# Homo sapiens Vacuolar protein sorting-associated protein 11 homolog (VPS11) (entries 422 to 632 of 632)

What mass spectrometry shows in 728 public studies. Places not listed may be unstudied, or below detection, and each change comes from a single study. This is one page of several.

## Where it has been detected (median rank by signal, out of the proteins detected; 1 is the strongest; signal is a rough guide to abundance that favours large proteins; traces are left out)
  DAOY cells: rank 3700 of 7000 (1 study)
  HCT116 cells: rank 3700 of 7000 (14 studies, middle half 3200 to 4000)
  HepG2 cells: rank 3900 of 7800 (12 studies, middle half 2900 to 4100)
  liver spheroids: rank 3400 of 5900 (1 study)
  MCF10A cells: rank 3800 of 7200 (5 studies, 2400 to 3900)
  SW1990 cells: rank 3700 of 7000 (1 study)
  LGG275 astrocytoma cells: rank 3300 of 5300 (1 study)
  SK-OV-3 cells: rank 3100 of 4900 (2 studies, 3000 to 3200)
  colon organoids: rank 3900 of 7500 (1 study)
  LM3 cells: rank 3300 of 5300 (1 study)
  colon mucosa: rank 3200 of 4900 (1 study)
  HAP1 cells: rank 3900 of 7100 (8 studies, middle half 3600 to 4200)
  A549 cells (Homo sapiens with Human adenovirus C serotype 5): rank 3400 of 5600 (1 study)
  A549 cells: rank 3900 of 7300 (15 studies, middle half 3500 to 4100)
  CaOV3 cells: rank 3300 of 5000 (1 study)
  brain organoids (Homo sapiens with Oropouche virus): rank 3300 of 5200 (1 study)
  oral squamous cell carcinoma: rank 3100 of 4600 (1 study)
  myotubes: rank 3200 of 4800 (1 study)
  HBEC3-KT cells: rank 3100 of 4600 (1 study)
  prostate cancer organoids: rank 3900 of 7100 (1 study)
  EA.hy926 cells: rank 4100 of 7900 (2 studies, 4000 to 4200)
  gastric cancer cell lines: rank 4000 of 7500 (1 study)
  H9 embryonic stem cells: rank 3100 of 4600 (1 study)
  T-REx-293 cells: rank 4400 of 8900 (1 study)
  GP2d cells: rank 3700 of 6200 (1 study)
  NCI-H660 cells: rank 4600 of 9500 (1 study)
  stem cell-derived islets: rank 3200 of 4700 (1 study)
  A549-ACE2 cells (Homo sapiens with Severe acute respiratory syndrome coronavirus 2): rank 3700 of 6300 (1 study)
  tumor pericytes: rank 3600 of 5600 (1 study)
  T2 cells: rank 3300 of 4700 (1 study)
  iPSC-derived cardiac cells: rank 3900 of 6800 (1 study)
  astrocytes: rank 3600 of 5600 (1 study)
  ES-2 cells: rank 3300 of 4800 (1 study)
  iPSC-derived midbrain progenitor cells: rank 3900 of 6700 (1 study)
  Flp-In T-REx 293 cells: rank 4400 of 8300 (1 study)
  NCI-H2030 cells: rank 3600 of 5600 (2 studies, 3400 to 3800)
  A549-ACE2 cells: rank 3800 of 6300 (1 study)
  U2OS cells: rank 4200 of 7500 (8 studies, middle half 3800 to 4500)
  HEL cells: rank 3600 of 5500 (1 study)
  stem cell-derived cerebral organoids: rank 3600 of 5600 (1 study)
  QBI-293 cells: rank 4100 of 7000 (1 study)
  HUVEC-CS cells: rank 3800 of 5900 (1 study)
  HMC3 cells: rank 4400 of 8100 (2 studies, 3500 to 5400)
  pancreatic cancer cells: rank 4100 of 7000 (2 studies, 4100 to 4200)
  KM12C cells: rank 4100 of 6800 (1 study)
  OV81.2 cells: rank 4200 of 7200 (1 study)
  A549 cells (Homo sapiens with Influenza B virus): rank 3700 of 5300 (1 study)
  HCT-15 cells: rank 3700 of 5400 (1 study)
  Calu-3 cells (Homo sapiens with Severe acute respiratory syndrome coronavirus 2): rank 4300 of 7400 (3 studies, 3700 to 4400)
  LPS141 cells: rank 4100 of 6600 (1 study)
  Huh7 cells (Homo sapiens with SARS coronavirus): rank 4100 of 6500 (1 study)
  astrocytes (Homo sapiens with Severe acute respiratory syndrome coronavirus 2): rank 3800 of 5600 (1 study)
  astrocytes (Homo sapiens with Human immunodeficiency virus 1 with Severe acute respiratory syndrome coronavirus 2): rank 3800 of 5600 (1 study)
  cardiac organoids: rank 4100 of 6600 (1 study)
  SKOV3-IP1 cells: rank 4100 of 6300 (1 study)
  AsPC-1 cells: rank 4200 of 6700 (1 study)
  exocrine pancreas parenchyma: rank 3900 of 5900 (1 study)
  SU.86.86 cells: rank 4600 of 7900 (1 study)
  KM12SM cells: rank 4200 of 6700 (1 study)
  Huh7 cells: rank 4500 of 7500 (8 studies, middle half 3400 to 4800)
  Calu-3 cells: rank 4500 of 7400 (2 studies, 4400 to 4500)
  jejunal enterocytes: rank 4100 of 6200 (1 study)
  EGI-1 cells: rank 4000 of 5800 (1 study)
  LM2 cells: rank 4500 of 7400 (1 study)
  SEM cells: rank 4800 of 8100 (1 study)
  mammary xenograft tumor (Homo sapiens with Mus musculus): rank 4800 of 8100 (1 study)
  DU145 cells: rank 4100 of 6000 (1 study)
  NCI-H292 cells: rank 4200 of 6000 (1 study)
  Flp-In 293 cells: rank 4700 of 7700 (1 study)
  MOLT-4 cells: rank 4200 of 6100 (1 study)
  A549-hACE2 cells: rank 4500 of 6700 (1 study)
  A549-hACE2 cells (Homo sapiens with Severe acute respiratory syndrome coronavirus 2): rank 4500 of 6700 (1 study)
  jejunal mucosa: rank 4400 of 6400 (1 study)
  OV231 cells: rank 4700 of 7200 (1 study)
  PEO1 cells: rank 4400 of 6300 (1 study)
  293T cells (Homo sapiens with Severe acute respiratory syndrome coronavirus 2): rank 4800 of 7600 (1 study)
  293T cells: rank 4800 of 7600 (1 study)
  IMR-90 cells: rank 4800 of 7500 (1 study)
  HEK293 Flp-In cells: rank 5300 of 8400 (1 study)
  Huh7 cells (Homo sapiens with Severe acute respiratory syndrome coronavirus 2): rank 5200 of 7600 (1 study)
  KCNR cells: rank 5900 of 8700 (1 study)
  MAST109 cells: rank 6100 of 8700 (1 study)

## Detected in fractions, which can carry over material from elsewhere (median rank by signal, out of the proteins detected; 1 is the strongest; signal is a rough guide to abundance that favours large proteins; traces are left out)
  HEK293T cells, lysosomes: rank 360 of 2700 (1 study)
  K562 cells, lysosomes: rank 460 of 3700 (1 study)
  fibroblasts, organelles (Homo sapiens with Murine respirovirus): rank 740 of 6700 (1 study)
  fibroblasts, organelles: rank 760 of 6700 (1 study)
  angular gyrus, sarkosyl-insoluble fraction: rank 1000 of 7500 (1 study)
  cerebral cortex, synaptoneurosomes: rank 1100 of 5400 (1 study)
  spinal cord, synaptoneurosomes: rank 1200 of 5500 (1 study)
  K562 cells, lysosomal insoluble fraction: rank 950 of 3600 (1 study)
  foreskin fibroblasts, cytoplasm: rank 1500 of 5900 (1 study)
  metastatic melanoma tissue, extracellular vesicles: rank 1700 of 6000 (1 study)
  A549 cells, late endosomes (Homo sapiens with Influenza A virus): rank 1800 of 7200 (1 study)
  glioblastoma cells, mitochondria-associated membranes: rank 2100 of 7500 (1 study)
  engineered vascular tissue, ECM-enriched extract (guanidine): rank 2200 of 7800 (1 study)

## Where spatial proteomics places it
  cytosol, including cytoskeleton: HCC827 cells, MCF7 cells, NCI-H322 cells, U251 cells

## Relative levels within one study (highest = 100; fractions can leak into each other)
  T47D cells 100, HCC1419 cells 71, MCF7 cells 67, MDA-MB-157 cells 67, down to HCC1143 cells 54
  Kupffer cells 100, hepatic stellate cells 36, liver sinusoidal endothelial cells 26, hepatocytes 1
  foreskin fibroblasts 100, embryoid bodies 40, induced pluripotent stem cells 34
  foreskin fibroblasts 100, embryoid bodies 79, embryonic stem cells 53
  ME-1 cells 100, MM1 cells 85, PL-21 cells 81, HEL92.1.7 cells 70, down to RS4;11 cells 18
  SK-MEL-1 cells 100, SK-MEL-3 cells 88, G-361 cells 76, SH-4 cells 55, down to RPMI-7951 cells 36
  TALL-104 cells 100, Kasumi-10 cells 83, COG-LL-355h cells 82, MN-60 cells 76, down to MOLT-4 cells 46
  TT cells 100, COR-L24 cells 83, SU.86.86 cells 36, KYSE-270 cells 8
  HUVEC 100, iPSC-derived endothelial cells 61, induced pluripotent stem cells 30
  Jurkat cells 100, SK-N-AS cells 89, CAL-33 cells 59, HEK293T cells 48
  RPE1 cells 100, HEK293T cells 81, HCT116 cells 73, U2OS cells 55
  SNU-182 cells 100, PLC/PRF/5 cells 78, HepG2 cells 63, HLF cells 57, down to Huh7 cells 38
  Panc 10.05 cells 100, PANC-1 cells 80, HPAC cells 75, MIA PaCa-2 cells 56, down to AsPC-1 cells 40
  SNU-182 cells 100, PLC/PRF/5 cells 78, HepG2 cells 64, HLF cells 57, down to Huh7 cells 38
  NCI-H1437 cells culture medium 100, NCI-H1975 cells culture medium 57, NCI-H23 cells culture medium 26
  fractions of MDA-MB-231 cells: small extracellular vesicles 100, blebbisomes 42, motile vesicles 37, large extracellular vesicles 19

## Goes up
  bleomycin (60 ug/mL, 72 h) vs DMSO control, in human A549 lung adenocarcinoma cells: 1.5x (n=5)
  cortical organoids (IDMA medium) vs undifferentiated iPSCs, in 10-week cortical organoids differentiated from human induced pluripotent stem cells vs human induced pluripotent stem cells (UCLiOO017-A-1 line): 7.3x (n=3)
  cortical organoids (BrainPhys medium) vs undifferentiated iPSCs, in 10-week cortical organoids differentiated from human induced pluripotent stem cells vs human induced pluripotent stem cells (UCLiOO017-A-1 line): 7.6x (n=3)
  conversion into adipocyte-like cells vs non-converted fibroblasts, in normal human dermal fibroblasts cultured in vitro: 1.9x (n=6)
  14 days of differentiation (PBS) vs undifferentiated, in human neural stem cells differentiated in culture for 14 days vs human neural stem cells in culture: 1.6x (n=3)
  30 days of differentiation vs undifferentiated stem cells, in human neocortex-derived neuroepithelial stem cell cultures: 1.9x (n=3)
  60 days of differentiation vs undifferentiated stem cells, in human neocortex-derived neuroepithelial stem cell cultures: 2.4x (n=3)
  90 days of differentiation vs undifferentiated stem cells, in human neocortex-derived neuroepithelial stem cell cultures: 2.4x (n=3)
  120 days of differentiation vs undifferentiated stem cells, in human neocortex-derived neuroepithelial stem cell cultures: 2.2x (n=2)
  embryoid body differentiation vs undifferentiated stem cells, in embryoid bodies differentiated from human H9 embryonic stem cells vs human H9 embryonic stem cells: 1.4x (n=3)
  embryoid body differentiation vs undifferentiated stem cells, in embryoid bodies differentiated from human HS980 embryonic stem cells vs human HS980 embryonic stem cells: 1.5x (n=3)
  gefitinib-resistant HCC827/GR vs parental HCC827, in human HCC827 lung adenocarcinoma cells: 1.7x (n=3)
  OX40L overexpression vs wild type, in human HEK293T cells: quantified only in OX40L cells (n=4)
  AIFM1 knockout vs wild type, in AIFM1 complex size-exclusion fractions (100-200 kDa) of lysates from human HEK293T cells: quantified only in AIFM1 KO (n=4)
  cysteine-free medium vs complete medium (24 h), in human HEK293T cells: 2.9x (n=4)
  ionizing radiation-induced senescence vs proliferating cells, in human hTERT RPE-1 retinal pigment epithelial cells: 1.7x (n=4)
  day 7 vs day 0 of differentiation, in human imBMEP-A immortalized bone marrow erythroid progenitor cells: 1.9x (n=8)
  Ngn2-induced neurons (18 days) vs hiPSCs, in human hiPSC-derived Ngn2-induced neurons vs human hiPSCs: 3.4x (n=2)
  day 4 vs day 0 of neuronal differentiation, in H9 human embryonic stem cells differentiating into induced neurons by NGN2 induction: 1.7x (n=2)
  day 6 vs day 0 of neuronal differentiation, in H9 human embryonic stem cells differentiating into induced neurons by NGN2 induction: 1.7x (n=2)
  day 8 vs day 0 of neuronal differentiation, in H9 human embryonic stem cells differentiating into induced neurons by NGN2 induction: 2x (n=2)
  day 10 vs day 0 of neuronal differentiation, in H9 human embryonic stem cells differentiating into induced neurons by NGN2 induction: 2.1x (n=2)
  day 12 vs day 0 of neuronal differentiation, in H9 human embryonic stem cells differentiating into induced neurons by NGN2 induction: 2.2x (n=2)
  9 days of differentiation vs undifferentiated iPSCs, in human iPSC-derived NGN2-induced glial-free excitatory neurons (igNeurons) differentiated from iPSCs: 2.6x (n=3)
  day 40 neurons vs undifferentiated iPSCs, in human iPSC-derived NGN2-induced glial-free excitatory neurons (igNeurons) differentiated from iPSCs: 3.2x (n=3)
  day 7 of neuronal induction vs undifferentiated iPSCs, in human iPSC-derived cells carrying doxycycline-inducible NGN2, cultured feeder-free: 2.2x (n=3)
  day 14 of neuronal induction vs undifferentiated iPSCs, in human iPSC-derived cells carrying doxycycline-inducible NGN2, cultured feeder-free: 2.5x (n=3)
  iPSC-derived endothelial cells (day 21) vs undifferentiated iPSCs, in human iPSC-derived endothelial cells vs human induced pluripotent stem cells: 2.1x (n=3)
  day 3 of neuronal differentiation vs undifferentiated iPSCs, in human KOLF2.1J iPSCs differentiated into neurons in culture: 2.1x (n=5)
  day 7 of neuronal differentiation vs undifferentiated iPSCs, in human KOLF2.1J iPSCs differentiated into neurons in culture: 2.7x (n=5)
  day 10 of neuronal differentiation vs undifferentiated iPSCs, in human KOLF2.1J iPSCs differentiated into neurons in culture: 3.4x (n=5)
  day 14 of neuronal differentiation vs undifferentiated iPSCs, in human KOLF2.1J iPSCs differentiated into neurons in culture: 3.9x (n=5); this study has 2 more such comparisons
  day 3 vs day 0 of doxycycline-induced NGN3 differentiation, in human NGN3-inducible iPSC-derived neurons (NGN3m line) differentiated in culture: 2x (n=3)
  day 5 vs day 0 of doxycycline-induced NGN3 differentiation, in human NGN3-inducible iPSC-derived neurons (NGN3m line) differentiated in culture: 2x (n=3)
  day 17 of differentiation vs day 0 iPSCs, in human Ff-I01 iPSCs differentiated into hepatocyte-like cells in 2D culture: 1.5x (n=2)
  day 21 of differentiation vs day 0 iPSCs, in human Ff-I01 iPSCs differentiated into hepatocyte-like cells in 2D culture: 1.6x (n=3)
  hepatocellular carcinoma tumor vs adjacent non-tumor tissue, in liver tissue from patients with hepatocellular carcinoma: 2.4x (n=124)
  day 15 of differentiation vs day 0, wild type, in human LUHMES cells differentiated towards neurons in culture: 2.7x (n=3)
  TGF-β1 (10 days) vs untreated, in human MCF10A cells: 1.4x (n=2)
  palbociclib (7 days) vs DMSO, in serum-containing medium, in human MDA-MB-231 breast cancer cells: 1.6x (n=2)
  palbociclib (7 days) vs DMSO, serum-free medium for the last 24 h, in human MDA-MB-231 breast cancer cells: 1.5x (n=3)
  PC3 prostate cancer cells vs benign RWPE-1 cells, both in MEM, in human PC3 prostate cancer cells vs human RWPE-1 benign prostate epithelial cells: 1.8x (n=3)
  day 8 vs day 0 of neuronal induction, 2D culture, in human ReNcell neural stem cells differentiated into neurons: 1.4x (n=2)
  day 18 vs day 0 of neuronal induction, 2D culture, in human ReNcell neural stem cells differentiated into neurons: 1.5x (n=2)
  day 3 vs day 0 of neuronal induction, 3D culture, in human ReNcell neural stem cells differentiated into neurons: 1.3x (n=2)
  day 8 vs day 0 of neuronal induction, 3D culture, in human ReNcell neural stem cells differentiated into neurons: 1.5x (n=2)
  day 18 vs day 0 of neuronal induction, 3D culture, in human ReNcell neural stem cells differentiated into neurons: 1.6x (n=2)
  differentiated vs undifferentiated, wild type, in human SH-SY5Y neuroblastoma cells: 1.8x (n=3)
  differentiation for 10 days vs undifferentiated, wild type, in human SH-SY5Y neuroblastoma cells: 1.8x (n=3)
  2 days after wounding vs 1 day after wounding, in full-thickness skin biopsies from leg wounds of healthy older adults: 1.3x (n=14)
  PMA-differentiated M0 macrophages vs undifferentiated THP-1 monocytes, in PMA-differentiated human THP-1 macrophages vs human THP-1 cells: 2.4x (n=3)
  IFN-γ (24 h) vs untreated control at 24 h, in human U-2 OS osteosarcoma cells: 11x (n=3)
  aging vs control, in human WI-38 fibroblast cells: 1.5x

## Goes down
  dBET6-resistant vs parental, in human A1847 ovarian cancer cells: 1.9x (n=4)
  thalidomide-degrader-resistant vs parental, in human A1847 ovarian cancer cells: quantified only in parental (n=4)
  EBV infection (2 days) vs uninfected, in primary B cells isolated from human peripheral blood and cultured: 1.4x (n=3)
  EBV infection (4 days) vs uninfected, in primary B cells isolated from human peripheral blood and cultured: 1.8x (n=3)
  EBV infection (7 days) vs uninfected, in primary B cells isolated from human peripheral blood and cultured: 1.8x (n=3)
  EBV infection (14 days) vs uninfected, in primary B cells isolated from human peripheral blood and cultured: 1.7x (n=3)
  EBV infection (28 days) vs uninfected, in primary B cells isolated from human peripheral blood and cultured: 1.8x (n=3)
  LYSET knockout vs wild type, in lysosomes purified from human HEK293T cells: 4.8x (n=3)
  50 µM mitragynine (24 h) vs DMSO vehicle, in human HT-29 colorectal adenocarcinoma cells: 2x (n=5)
  FAM134A/B/C, TEX264 and CCPG1 quintuple knockout vs wild type, in day-12 induced neurons derived from human H9 embryonic stem cells: 1.6x (n=3)
  CCPG1 loss added to FAM134A/B/C and TEX264 quadruple knockout (quintuple vs quadruple knockout), in day-12 induced neurons derived from human H9 embryonic stem cells: 1.4x (n=3)
  iPSC 201B7 vs parental dermal fibroblasts, in human induced pluripotent stem cells 201B7 vs human dermal fibroblasts HDF1388 in culture: 2.5x (n=3)
  chronic BRAF-inhibitor resistant vs parental, both DMSO-treated, in human K029A melanoma cells: 1.6x (n=3)
  ATP6V1E1 knockdown vs non-targeting control, in lysosomes isolated by Lyso-IP from human K562 CRISPRi cells (total lysosomal extract): 1.5x (n=3)

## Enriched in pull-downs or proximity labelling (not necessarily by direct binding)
  DOR-APEX2 pull-down vs cytoplasmic GFP-APEX2 pull-down, both with non-targeting siRNA, in streptavidin pull-downs of APEX2-biotinylated proteins from human HEK293 Flp-In cells: 3.5x (n=3)
  AMP-Rlig1 pull-down vs bead control, menadione-treated cells, in pull-downs with recombinant AMP-Rlig1 from lysates of human HEK293 Rlig1-knockout cells vs pull-downs with beads alone from lysates of human HEK293 Rlig1-knockout cells: 8.6x (n=3)
  PSMC2-BirA* pull-down vs BirA* alone, in streptavidin pull-downs from human HEK293T (Flp-In T-REx 293) cells with tetracycline-induced expression of the biotin ligase BirA*, grown with biotin: 4.1x (n=4)
  endosome APEX2 (2xFYVE) vs cytosolic APEX2 (NES), in streptavidin pull-downs of APEX2-biotinylated proteins from human HEK293T cells: 2.4x (n=3)
  lysosomal APEX2 (LAMP1) vs cytosolic APEX2 (NES), in streptavidin pull-downs of APEX2-biotinylated proteins from human HEK293T cells: 5.9x (n=3)
  late endosome/lysosome APEX2 (LAMTOR1) vs cytosolic APEX2 (NES), in streptavidin pull-downs of APEX2-biotinylated proteins from human HEK293T cells: 3.5x (n=3)
  EV RNA-tagged pull-down vs control, 3 h co-incubation, in RNA-binding protein pull-downs from human Jurkat T cells co-incubated with EVs from RBE cells: quantified only in EV RNA 3 h (n=3)
  EV RNA-tagged pull-down vs control, 5 h co-incubation, in RNA-binding protein pull-downs from human Jurkat T cells co-incubated with EVs from RBE cells: quantified only in EV RNA 5 h (n=3)
  ARNTL pull-down vs IgG, cells treated with enzalutamide for 48 h, in RIME pull-downs from human LNCaP prostate cancer cells: quantified only in ARNTL enzalutamide (n=4)
  Flag-UBL3 pull-down vs Flag empty vector, in anti-FLAG pull-downs from human MDA-MB-231 cells: quantified only in Flag-UBL3 (n=3)

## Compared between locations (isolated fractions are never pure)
  late vs early endosomes, infected without amphotericin B, in Homo sapiens A549 cells: 2x higher (n=3)
  immune-enriched vs tumor-enriched cellular neighborhood, in archival FFPE triple-negative breast cancer tissue, laser-microdissected cellular neighborhoods: 2x higher (n=4)
  nucleus vs cytosol, resting cells, in Homo sapiens CD4+ T cells: 2.5x lower (n=3)
  membrane/organelle fraction vs cytosol, resting cells, in Homo sapiens CD4+ T cells: 1.9x lower (n=3)
  epithelium overlying fibroblastic foci vs IPF alveoli, in laser-capture microdissected formalin-fixed lung tissue from humans: 2.6x lower (n=11)
  fibroblastic foci vs IPF alveoli, in laser-capture microdissected formalin-fixed lung tissue from humans: 36x lower (n=12)
  fibroblasts vs iPSCs, in Homo sapiens: 2.9x higher (n=3)
  foreskin fibroblasts vs H9 embryonic stem cells, in Homo sapiens: 1.7x higher (n=3)
  foreskin fibroblasts vs HS980 embryonic stem cells, in Homo sapiens: 1.9x higher (n=3)
  nuclear vs cytoplasmic fraction, mock-infected, in Homo sapiens foreskin fibroblasts: 2.2x lower (n=3)
  hepatic stellate cells vs hepatocytes, in Homo sapiens: 30x higher (n=3)
  HUVECs vs iPSCs, in Homo sapiens: 2.8x higher (n=3)
  liver sinusoidal endothelial cells vs hepatocytes, in Homo sapiens: 19x higher (n=3)
  MoVes vs small EVs, in extracellular vesicles from human MDA-MB-231 breast cancer cells: 2.6x lower (n=3)
  nucleus vs cytosol, in human neural stem cells: 1.6x lower (n=4)
  hSYN1::dTomato+ neurons vs SOX2::EGFP+ progenitors at day 40, in Homo sapiens: 1.4x higher (n=3)
  stroma vs tumor epithelium, in Homo sapiens: 2.1x higher (n=15)
  extruded nanovesicles vs whole cell lysate, in Homo sapiens trophectoderm stem cells: 3.2x higher (n=5)

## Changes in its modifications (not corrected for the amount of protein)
  S303 phosphorylation (Q9H270): 30 min anti-IgM stimulation vs unstimulated, both with DMSO solvent, in human BL-2 Burkitt lymphoma cells: 1.8x higher (n=2)
  S590 phosphorylation (Q9H270): DYRK1B-SFB overexpression (doxycycline, 36 h) vs DYRK1B control line, in human RPE1 epithelial cells: 1.7x lower (n=2)
  S924 phosphorylation (Q9H270): 4 days vs 0 min of differentiation, in human pluripotent stem cells differentiating into cerebral organoids: 2x lower (n=4)
  S924 phosphorylation (Q9H270): 8 days vs 0 min of differentiation, in human pluripotent stem cells differentiating into cerebral organoids: 1.6x lower (n=4)